**UBA1A (UBP1-associated proteins 1A), Arabidopsis thaliana**

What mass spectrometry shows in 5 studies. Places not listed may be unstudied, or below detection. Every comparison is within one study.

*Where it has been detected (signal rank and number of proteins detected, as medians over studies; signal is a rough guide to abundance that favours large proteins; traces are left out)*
• whole plant [rank 5800 of 10000 (1 study)]

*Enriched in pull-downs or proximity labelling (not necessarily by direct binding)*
• AtGRP7 RNA-bait pull-down vs empty beads — pull-downs with beads from nucleoplasmic protein extract of Arabidopsis thaliana — 3-fold (n=4)
• AtGRP7 RNA bait pull-down vs empty beads — AtGRP7 RNA-bait pull-downs from nuclear protein extract of Arabidopsis thaliana seedlings vs empty-bead pull-downs from nuclear protein extract of Arabidopsis thaliana seedlings — quantified only in AtGRP7 RNA bait (n=4)
• TML-AP-2μ-linker-GFP pull-down vs Col-0 control pull-down — anti-GFP pull-downs from 5-day-old Arabidopsis thaliana seedlings — 3.4-fold (n=3)
• ACINUS-TurboID vs TurboID-YFP control — streptavidin pull-downs from 10-day-old Arabidopsis thaliana seedlings — quantified only in ACINUS-TurboID (n=3)
• PININ-TurboID vs TurboID-YFP control — streptavidin pull-downs from 10-day-old Arabidopsis thaliana seedlings — quantified only in PININ-TurboID (n=3)
• RSB-TurboID pull-down vs YFP-TurboID control — streptavidin pull-downs from biotin-treated Arabidopsis thaliana seedlings expressing TurboID fusions — quantified only in RSB-TD (n=3)